# Whole-cell proteome of cultured human bone marrow mesenchymal stem cells (1 to 293 of 7053)

Commercially sourced human bone marrow mesenchymal stromal/stem cells were grown in MSC growth medium, UV-irradiated at 254 nm and lysed. Total proteins were quantified by TMT-labelled mass spectrometry. These cells are multipotent precursors that can give rise to osteoblasts, chondrocytes and adipocytes, and they served as a non-malignant reference for bone tumour cells.

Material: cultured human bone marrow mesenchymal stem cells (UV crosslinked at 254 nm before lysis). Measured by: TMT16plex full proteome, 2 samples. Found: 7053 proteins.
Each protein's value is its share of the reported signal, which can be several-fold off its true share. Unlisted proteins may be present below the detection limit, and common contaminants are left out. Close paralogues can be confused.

1. AHNAK, Neuroblast differentiation-associated protein AHNAK [Q09666]	1.2%
2. PLEC, Plectin [E9PKG0]	0.8%
3. VIM, Vimentin [P08670]	0.65%
4. COL6A3, Collagen alpha-3(VI) chain [P12111]	0.58%
5. MYH9, Myosin-9 [P35579]	0.45%
6. DYNC1H1, Cytoplasmic dynein 1 heavy chain 1 [Q14204]	0.43%
7. EEF2, Elongation factor 2 [P13639]	0.36%
8. TLN1, Talin-1 [Q9Y490]	0.35%
9. FASN, Fatty acid synthase [P49327]	0.34%
10. FLNA, Filamin-A [H0Y5C6]	0.31%
11. FN1, Fibronectin [P02751]	0.3%
12. P4HB, Protein disulfide-isomerase [P07237]	0.27%
13. ANXA2, Annexin A2 [P07355]	0.26%
14. ACLY, ATP-citrate synthase [P53396]	0.26%
15. PKM, Pyruvate kinase PKM [P14618]	0.26%
16. HSPA5, Endoplasmic reticulum chaperone BiP [P11021]	0.25%
17. HSP90B1, Endoplasmin [P14625]	0.25%
18. ANPEP, Aminopeptidase N [P15144]	0.24%
19. PRKDC, DNA-dependent protein kinase catalytic subunit [P78527]	0.24%
20. VCL, Vinculin [P18206]	0.24%
21. MAP4, Microtubule-associated protein [E7EVA0]	0.24%
22. SPTAN1, Spectrin alpha chain, non-erythrocytic 1 [A0A0D9SF54]	0.23%
23. RRBP1, Ribosome-binding protein 1 [Q9P2E9]	0.22%
24. ANXA6, Annexin A6 [P08133]	0.22%
25. SPTBN1, Spectrin beta chain, non-erythrocytic 1 [Q01082]	0.2%
26. MACF1, Microtubule-actin cross-linking factor 1, isoforms 1/2/3/5 [E9PLY5]	0.19%
27. LRP1, Prolow-density lipoprotein receptor-related protein 1 [Q07954]	0.19%
28. HDLBP, High density lipoprotein binding protein (Vigilin), isoform CRA_a [A0A024R4E5]	0.19%
29. FLNB, Filamin-B [O75369]	0.19%
30. MYOF, Myoferlin [Q9NZM1]	0.18%
31. CLTC, Clathrin heavy chain [A0A087WVQ6]	0.18%
32. PPIA, Peptidyl-prolyl cis-trans isomerase A [P62937]	0.18%
33. ENO1, Alpha-enolase [P06733]	0.18%
34. UGP2, UTP--glucose-1-phosphate uridylyltransferase [Q16851]	0.17%
35. DST, Dystonin [E9PEB9]	0.17%
36. MAP1B, Microtubule-associated protein 1B [P46821]	0.16%
37. COPA, Coatomer subunit alpha [P53621]	0.16%
38. HNRNPM, Heterogeneous nuclear ribonucleoprotein M [M0QZM1]	0.15%
39. HSPA8, Heat shock cognate 71 kDa protein [E9PN89]	0.15%
40. CCT8, T-complex protein 1 subunit theta [P50990]	0.15%
41. PDIA3, Protein disulfide-isomerase A3 [H7BZJ3]	0.15%
42. FLNC, Filamin-C [Q14315]	0.15%
43. IQGAP1, Ras GTPase-activating-like protein IQGAP1 [P46940]	0.15%
44. GCN1, Stalled ribosome sensor GCN1 [Q92616]	0.14%
45. MYO1B, Unconventional myosin-Ib [E9PDF6]	0.14%
46. PDIA4, Protein disulfide-isomerase A4 [P13667]	0.14%
47. LMNA, Prelamin-A/C [P02545]	0.14%
48. ACTN4, Alpha-actinin-4 [K7EJH8]	0.14%
49. HSPD1, 60 kDa heat shock protein, mitochondrial [P10809]	0.14%
50. EEA1, Early endosome antigen 1 [Q15075]	0.13%
51. LDHA, L-lactate dehydrogenase A chain [P00338]	0.13%
52. SERPINH1, Serpin H1 [P50454]	0.13%
53. STIP1, Stress-induced-phosphoprotein 1 [P31948]	0.13%
54. CCT3, T-complex protein 1 subunit gamma [P49368]	0.13%
55. ATP5B, ATP synthase subunit beta, mitochondrial [F8W0P7]	0.13%
56. CCT5, T-complex protein 1 subunit epsilon [P48643]	0.13%
57. UBA1, Ubiquitin-like modifier-activating enzyme 1 [P22314]	0.13%
58. ATP5F1A, ATP synthase F(1) complex subunit alpha, mitochondrial [P25705]	0.13%
59. PPIB, Peptidyl-prolyl cis-trans isomerase B [P23284]	0.13%
60. TAGLN2, Transgelin-2 [P37802]	0.13%
61. MVP, Major vault protein [Q14764]	0.12%
62. EEF1A1, Elongation factor 1-alpha 1 [P68104]	0.12%
63. EIF3A, Eukaryotic translation initiation factor 3 subunit A [Q14152]	0.12%
64. EPRS1, Bifunctional glutamate/proline--tRNA ligase [P07814]	0.12%
65. CKAP4, Cytoskeleton-associated protein 4 [Q07065]	0.12%
66. RPS3A, 40S ribosomal protein S3a [D6R9B6]	0.12%
67. COL6A2, Collagen alpha-2(VI) chain [P12110]	0.12%
68. TKT, Transketolase [A0A0B4J1R6]	0.12%
69. LRPPRC, Leucine-rich PPR motif-containing protein, mitochondrial [P42704]	0.12%
70. RPL4, Large ribosomal subunit protein uL4 [P36578]	0.12%
71. HSPA9, Stress-70 protein, mitochondrial [P38646]	0.12%
72. CCT2, T-complex protein 1 subunit beta [P78371]	0.12%
73. TPR, Nucleoprotein TPR [P12270]	0.12%
74. NCL, Nucleolin [H7BY16]	0.12%
75. HSPA4, Heat shock 70 kDa protein 4 [P34932]	0.12%
76. NPM1, Nucleophosmin [P06748]	0.12%
77. PRPF8, Pre-mRNA-processing-splicing factor 8 [Q6P2Q9]	0.11%
78. EIF4G1, Eukaryotic translation initiation factor 4 gamma 1 [E7EUU4]	0.11%
79. H4C1, Histone H4 [P62805]	0.11%
80. COPB2, Coatomer subunit beta' [P35606]	0.11%
81. TALDO1, Transaldolase [P37837]	0.11%
82. HNRNPU, Heterogeneous nuclear ribonucleoprotein U [Q00839]	0.11%
83. WDR1, WD repeat-containing protein 1 [O75083]	0.11%
84. VCP, Transitional endoplasmic reticulum ATPase [P55072]	0.11%
85. RANBP2, E3 SUMO-protein ligase RanBP2 [P49792]	0.11%
86. COPB1, Coatomer subunit beta [P53618]	0.11%
87. RPS3, 40S ribosomal protein S3 [E9PJN9]	0.11%
88. HK1, Hexokinase-1 [P19367]	0.1%
89. TAGLN, Transgelin [Q01995]	0.1%
90. XRCC6, X-ray repair cross-complementing protein 6 [P12956]	0.1%
91. EEF1G, Elongation factor 1-gamma [P26641]	0.1%
92. HSP90AA1, Heat shock protein HSP 90-alpha [P07900]	0.1%
93. UBR4, E3 ubiquitin-protein ligase UBR4 [Q5T4S7]	0.1%
94. CKAP5, Cytoskeleton-associated protein 5 [Q14008]	0.1%
95. RPL3, Large ribosomal subunit protein uL3 [P39023]	0.1%
96. ALDOA, Fructose-bisphosphate aldolase A [P04075]	0.1%
97. PSMD2, 26S proteasome non-ATPase regulatory subunit 2 [Q13200]	0.1%
98. SNRNP200, U5 small nuclear ribonucleoprotein 200 kDa helicase [O75643]	0.1%
99. PSMD11, 26S proteasome non-ATPase regulatory subunit 11 [O00231]	0.1%
100. COL12A1, Collagen alpha-1(XII) chain [Q99715]	0.099%
101. PDCD6IP, Programmed cell death 6-interacting protein [Q8WUM4]	0.099%
102. SFPQ, Splicing factor, proline- and glutamine-rich [P23246]	0.098%
103. LMO7, LIM domain only protein 7 [E9PMS6]	0.098%
104. ACTN1, Alpha-actinin-1 [P12814]	0.098%
105. TGFBI, Transforming growth factor-beta-induced protein ig-h3 [Q15582]	0.097%
106. RPS4X, Small ribosomal subunit protein eS4, X isoform [P62701]	0.097%
107. UGGT1, UDP-glucose:glycoprotein glucosyltransferase 1 [Q9NYU2]	0.097%
108. HADHA, Trifunctional enzyme subunit alpha, mitochondrial [P40939]	0.096%
109. NT5E, 5'-nucleotidase [P21589]	0.096%
110. ANXA1, Annexin A1 [P04083]	0.095%
111. GFPT2, Glutamine--fructose-6-phosphate aminotransferase [isomerizing] 2 [O94808]	0.095%
112. DHX9, ATP-dependent RNA helicase A [Q08211]	0.094%
113. RPS2, Small ribosomal subunit protein uS5 [P15880]	0.094%
114. IKBIP, Inhibitor of nuclear factor kappa-B kinase-interacting protein [Q70UQ0]	0.093%
115. CCT6A, T-complex protein 1 subunit zeta [P40227]	0.093%
116. PSMD1, 26S proteasome non-ATPase regulatory subunit 1 [A0A087WW66]	0.093%
117. RPL13A, Large ribosomal subunit protein uL13 [P40429]	0.093%
118. EIF4G2, Eukaryotic translation initiation factor 4 gamma 2 [D3DQV9]	0.093%
119. AKAP12, A-kinase anchor protein 12 [Q02952]	0.093%
120. ARPC2, Actin-related protein 2/3 complex subunit 2 [O15144]	0.092%
121. MSN, Moesin [P26038]	0.092%
122. GARS1, Glycine--tRNA ligase [P41250]	0.092%
123. RPS9, 40S ribosomal protein S9 [A0A024R4M0]	0.092%
124. CAPN2, Calpain-2 catalytic subunit [P17655]	0.092%
125. GOLGB1, Golgin subfamily B member 1 [Q14789]	0.091%
126. ENPP1, Ectonucleotide pyrophosphatase/phosphodiesterase family member 1 [P22413]	0.091%
127. SND1, Staphylococcal nuclease domain-containing protein 1 [Q7KZF4]	0.09%
128. TNC, Tenascin [F5H7V9]	0.09%
129. PGK1, Phosphoglycerate kinase 1 [P00558]	0.09%
130. TGM2, Protein-glutamine gamma-glutamyltransferase 2 [P21980]	0.089%
131. KTN1, Kinectin [Q86UP2]	0.089%
132. PGD, 6-phosphogluconate dehydrogenase, decarboxylating [P52209]	0.089%
133. SEC31A, Protein transport protein Sec31A [D6REX3]	0.088%
134. UTRN, Utrophin [P46939]	0.088%
135. RPL7, Large ribosomal subunit protein uL30 [P18124]	0.088%
136. NQO1, NAD(P)H dehydrogenase [quinone] 1 [B4DLR8]	0.088%
137. CAP1, Adenylyl cyclase-associated protein 1 [Q01518]	0.087%
138. LDHB, L-lactate dehydrogenase B chain [P07195]	0.087%
139. RPL7A, Large ribosomal subunit protein eL8 [P62424]	0.087%
140. DDX1, ATP-dependent RNA helicase DDX1 [Q92499]	0.086%
141. RUVBL2, RuvB-like 2 [Q9Y230]	0.086%
142. CEP170, Centrosomal protein of 170 kDa [Q5SW79]	0.086%
143. TPM2, Tropomyosin beta chain [P07951]	0.085%
144. NIBAN2, Protein Niban 2 [Q96TA1]	0.085%
145. SRP54, Signal recognition particle subunit SRP54 [P61011]	0.085%
146. PLOD2, Procollagen-lysine,2-oxoglutarate 5-dioxygenase 2 [O00469]	0.085%
147. RARS1, Arginine--tRNA ligase, cytoplasmic [P54136]	0.084%
148. EIF4A1, Eukaryotic initiation factor 4A-I [P60842]	0.084%
149. STAT1, Signal transducer and activator of transcription 1-alpha/beta [P42224]	0.083%
150. RPL5, Large ribosomal subunit protein uL18 [P46777]	0.082%
151. SLC25A3, Solute carrier family 25 member 3 [Q00325]	0.082%
152. MAP1A, Microtubule-associated protein 1A [E9PGC8]	0.082%
153. USO1, General vesicular transport factor p115 [O60763]	0.082%
154. HNRNPA2B1, Heterogeneous nuclear ribonucleoproteins A2/B1 [P22626]	0.081%
155. MTHFD1, C-1-tetrahydrofolate synthase, cytoplasmic [F5H2F4]	0.081%
156. TPM4, Tropomyosin alpha-4 chain [K7EQW8]	0.08%
157. FKBP5, Peptidyl-prolyl cis-trans isomerase FKBP5 [Q13451]	0.08%
158. MYO1C, Unconventional myosin-Ic [O00159]	0.079%
159. RPN2, Dolichyl-diphosphooligosaccharide--protein glycosyltransferase subunit 2 [P04844]	0.079%
160. UACA, Uveal autoantigen with coiled-coil domains and ankyrin repeats [H0YNH8]	0.078%
161. PSMC1, 26S proteasome regulatory subunit 4 [P62191]	0.078%
162. DDB1, DNA damage-binding protein 1 [Q16531]	0.078%
163. THBS1, Thrombospondin-1 [P07996]	0.078%
164. COL6A1, Collagen alpha-1(VI) chain [P12109]	0.078%
165. HNRNPC, Heterogeneous nuclear ribonucleoproteins C1/C2 [B2R5W2]	0.078%
166. KPNB1, Importin subunit beta-1 [Q14974]	0.078%
167. PITRM1, Presequence protease, mitochondrial [Q5JRX3]	0.078%
168. IMMT, MICOS complex subunit MIC60 [Q16891]	0.077%
169. CTNNA1, Catenin alpha-1 [P35221]	0.077%
170. KIF5B, Kinesin-1 heavy chain [P33176]	0.076%
171. EIF3CL, Eukaryotic translation initiation factor 3 subunit C-like protein [B5ME19]	0.076%
172. NUMA1, Nuclear mitotic apparatus protein 1 [Q14980]	0.076%
173. CTTN, Src substrate cortactin [Q14247]	0.076%
174. HYOU1, Hypoxia up-regulated protein 1 [Q9Y4L1]	0.076%
175. TUBB6, Tubulin beta-6 chain [K7ES63]	0.076%
176. PARP1, Poly [ADP-ribose] polymerase 1 [P09874]	0.076%
177. HUWE1, E3 ubiquitin-protein ligase HUWE1 [A0A087X1S3]	0.076%
178. ANXA5, Annexin A5 [P08758]	0.075%
179. RAI14, Ankycorbin [Q9P0K7]	0.075%
180. RPN1, Dolichyl-diphosphooligosaccharide--protein glycosyltransferase subunit 1 [P04843]	0.075%
181. CCT4, T-complex protein 1 subunit delta [P50991]	0.075%
182. PLIN3, Perilipin-3 [O60664]	0.075%
183. BZW1, eIF5-mimic protein 2 [Q7L1Q6]	0.074%
184. EEF1D, Elongation factor 1-delta [E9PRY8]	0.074%
185. PDIA6, Protein disulfide-isomerase A6 [Q15084]	0.073%
186. EIF3B, Eukaryotic translation initiation factor 3 subunit B [P55884]	0.073%
187. ACACA, Acetyl-CoA carboxylase 1 [Q13085]	0.073%
188. NONO, Non-POU domain-containing octamer-binding protein [Q15233]	0.073%
189. TCP1, T-complex protein 1 subunit alpha [F5H136]	0.072%
190. CAD, Multifunctional protein CAD [P27708]	0.072%
191. IMPDH2, Inosine-5'-monophosphate dehydrogenase 2 [H0Y4R1]	0.072%
192. RPS16, Small ribosomal subunit protein uS9 [P62249]	0.072%
193. SEPTIN9, Septin-9 [Q9UHD8]	0.072%
194. HSP90AB1, Heat shock protein HSP 90-beta [P08238]	0.072%
195. AARS1, Alanine--tRNA ligase, cytoplasmic [P49588]	0.072%
196. MYBBP1A, Myb-binding protein 1A [Q9BQG0]	0.071%
197. ACTR2, Actin-related protein 2 [P61160]	0.071%
198. CAND1, Cullin-associated NEDD8-dissociated protein 1 [Q86VP6]	0.071%
199. NPEPPS, Puromycin-sensitive aminopeptidase [E9PLK3]	0.071%
200. XPO1, Exportin-1 [O14980]	0.071%
201. CANX, Calnexin [P27824]	0.07%
202. MYH10, Myosin-10 [P35580]	0.07%
203. CSDE1, Cold shock domain-containing protein E1 [O75534]	0.07%
204. PHB2, Prohibitin-2 [Q99623]	0.07%
205. AHNAK2, Protein AHNAK2 [Q8IVF2]	0.07%
206. G6PD, Glucose-6-phosphate 1-dehydrogenase [P11413]	0.069%
207. GDI2, Rab GDP dissociation inhibitor beta [P50395]	0.068%
208. RPL15, Large ribosomal subunit protein eL15 [P61313]	0.068%
209. GANAB, Neutral alpha-glucosidase AB [Q14697]	0.068%
210. GART, Trifunctional purine biosynthetic protein adenosine-3 [P22102]	0.068%
211. LARS1, Leucine--tRNA ligase, cytoplasmic [Q9P2J5]	0.068%
212. RPS18, Small ribosomal subunit protein uS13 [P62269]	0.067%
213. TOP1, DNA topoisomerase 1 [P11387]	0.067%
214. YARS1, Tyrosine--tRNA ligase, cytoplasmic [P54577]	0.067%
215. SERPINE1, Plasminogen activator inhibitor 1 [P05121]	0.067%
216. ILF3, Interleukin enhancer-binding factor 3 [Q12906]	0.067%
217. ITGB1, Integrin beta-1 [P05556]	0.067%
218. PSMD12, 26S proteasome non-ATPase regulatory subunit 12 [O00232]	0.067%
219. EIF2S1, Eukaryotic translation initiation factor 2 subunit 1 [P05198]	0.067%
220. SF3B3, Splicing factor 3B subunit 3 [Q15393]	0.066%
221. LMNB1, Lamin-B1 [P20700]	0.066%
222. YWHAE, 14-3-3 protein epsilon [P62258]	0.066%
223. AP3B1, AP-3 complex subunit beta-1 [O00203]	0.066%
224. IPO7, Importin-7 [O95373]	0.065%
225. PFN1, Profilin-1 [P07737]	0.065%
226. ATP2A2, Sarcoplasmic/endoplasmic reticulum calcium ATPase 2 [P16615]	0.065%
227. ALDH1L2, Mitochondrial 10-formyltetrahydrofolate dehydrogenase [Q3SY69]	0.065%
228. LARP1, La-related protein 1 [Q6PKG0]	0.065%
229. DCTN1, Dynactin subunit 1 [E7EX90]	0.065%
230. EHD2, EH domain-containing protein 2 [Q9NZN4]	0.064%
231. GOLGA4, Golgin subfamily A member 4 [Q13439]	0.064%
232. HNRNPK, Heterogeneous nuclear ribonucleoprotein K [P61978]	0.064%
233. GSTO1, Glutathione S-transferase omega-1 [P78417]	0.064%
234. AP2A1, AP-2 complex subunit alpha-1 [O95782]	0.064%
235. SHMT2, Serine hydroxymethyltransferase, mitochondrial [P34897]	0.063%
236. SEC24D, Protein transport protein Sec24D [E9PC44]	0.063%
237. NCKAP1, Nck-associated protein 1 [Q9Y2A7]	0.063%
238. RPS24, 40S ribosomal protein S24 [A0A087WUS0]	0.063%
239. COL1A2, Collagen alpha-2(I) chain [A0A087WTA8]	0.063%
240. RPL10A, Large ribosomal subunit protein uL1 [P62906]	0.063%
241. MDH2, Malate dehydrogenase, mitochondrial [P40926]	0.063%
242. EFTUD2, 116 kDa U5 small nuclear ribonucleoprotein component [K7EP67]	0.063%
243. PSMD13, 26S proteasome non-ATPase regulatory subunit 13 [Q9UNM6]	0.063%
244. GLG1, Golgi apparatus protein 1 [Q92896]	0.063%
245. CCT7, T-complex protein 1 subunit eta [Q99832]	0.062%
246. TARS1, Threonine--tRNA ligase 1, cytoplasmic [P26639]	0.062%
247. RPL23, Large ribosomal subunit protein uL14 [P62829]	0.062%
248. HSD17B4, Peroxisomal multifunctional enzyme type 2 [P51659]	0.062%
249. PFKP, ATP-dependent 6-phosphofructokinase, platelet type [Q01813]	0.062%
250. PRRC2C, Protein PRRC2C [Q9Y520]	0.062%
251. DOCK7, Dedicator of cytokinesis protein 7 [H0Y7L2]	0.062%
252. PRDX6, Peroxiredoxin-6 [P30041]	0.062%
253. ATIC, Bifunctional purine biosynthesis protein ATIC [P31939]	0.062%
254. ATP1A1, Sodium/potassium-transporting ATPase subunit alpha-1 [P05023]	0.062%
255. ASCC3, Activating signal cointegrator 1 complex subunit 3 [Q8N3C0]	0.062%
256. UGDH, UDP-glucose 6-dehydrogenase [O60701]	0.062%
257. SRPRA, Signal recognition particle receptor subunit alpha [P08240]	0.061%
258. CAPZB, Capping protein (Actin filament) muscle Z-line, beta, isoform CRA_a [B1AK87]	0.061%
259. HSPH1, Heat shock protein 105 kDa [Q92598]	0.061%
260. SMC2, Structural maintenance of chromosomes protein 2 [O95347]	0.061%
261. GOT2, Aspartate aminotransferase, mitochondrial [P00505]	0.061%
262. CD109, CD109 antigen [Q6YHK3]	0.061%
263. IFI16, Gamma-interferon-inducible protein 16 [Q16666]	0.061%
264. GOLGA3, Golgin subfamily A member 3 [Q08378]	0.06%
265. VDAC1, Non-selective voltage-gated ion channel VDAC1 [P21796]	0.06%
266. PYGL, Glycogen phosphorylase, liver form [P06737]	0.06%
267. FLII, Protein flightless-1 homolog [Q13045]	0.06%
268. MATR3, Matrin-3 [A8MXP9]	0.06%
269. CAPN1, Calpain-1 catalytic subunit [P07384]	0.06%
270. KCTD12, BTB/POZ domain-containing protein KCTD12 [Q96CX2]	0.06%
271. FKBP10, Peptidyl-prolyl cis-trans isomerase FKBP10 [Q96AY3]	0.06%
272. MCM7, DNA replication licensing factor MCM7 [P33993]	0.06%
273. SYNCRIP, Heterogeneous nuclear ribonucleoprotein Q [O60506]	0.059%
274. DDX3X, ATP-dependent RNA helicase DDX3X [A0A0D9SF53]	0.059%
275. PSMC2, 26S proteasome regulatory subunit 7 [P35998]	0.059%
276. ARCN1, Archain 1, isoform CRA_a [B0YIW6]	0.059%
277. CAST, Calpastatin [E7EVY3]	0.059%
278. CALR, Calreticulin [P27797]	0.059%
279. RPS19, Small ribosomal subunit protein eS19 [P39019]	0.059%
280. RAD50, DNA repair protein RAD50 [Q92878]	0.058%
281. PHB1, Prohibitin 1 [P35232]	0.058%
282. TPI1, Triosephosphate isomerase [P60174]	0.058%
283. UPF1, Regulator of nonsense transcripts 1 [Q92900]	0.058%
284. EXOSC10, Exosome complex component 10 [Q01780]	0.058%
285. CAPRIN1, Caprin-1 [Q14444]	0.058%
286. HADHB, Trifunctional enzyme subunit beta, mitochondrial [P55084]	0.058%
287. HNRNPA1, Heterogeneous nuclear ribonucleoprotein A1 [P09651]	0.058%
288. CARS1, Cysteine--tRNA ligase, cytoplasmic [P49589]	0.058%
289. RTCB, RNA-splicing ligase RtcB homolog [Q9Y3I0]	0.058%
290. MKI67, Antigen KI-67 [A0A087WV66]	0.057%
291. DNAJC3, DnaJ homolog subfamily C member 3 [Q13217]	0.057%
292. CTNNB1, Catenin beta-1 [B4DGU4]	0.057%
293. DDX21, Nucleolar RNA helicase 2 [Q9NR30]	0.057%

Cytoskeletal, adhesion and matrix proteins dominate the list, along with the ER chaperones BiP, endoplasmin and protein disulfide-isomerase that a secretory mesenchymal cell needs. Aminopeptidase N (CD13), a surface marker commonly found on MSCs, is among the most abundant proteins. Summed reporter-ion signal favours very large proteins such as AHNAK and plectin. The two replicates are repeat cultures of the same commercial cells, not separate donors.